LYSMD2 LysM and putative peptidoglycan-binding domain-containing protein 2 in Sus scrofa [A0A4X1T0M9]

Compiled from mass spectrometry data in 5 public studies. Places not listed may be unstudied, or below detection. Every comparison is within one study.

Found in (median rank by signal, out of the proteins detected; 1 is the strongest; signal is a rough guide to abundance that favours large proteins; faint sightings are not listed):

- cerebral cortex; rank 2600 of 4600 (1 study)
- pancreas; rank 3800 of 6900 (1 study)
- caudate nucleus; rank 3300 of 5100 (1 study)
- liver; rank 3500 of 5600 (1 study)
- pituitary gland; rank 4500 of 6400 (1 study)
- pancreatic ductal organoids; rank 5600 of 8300 (1 study)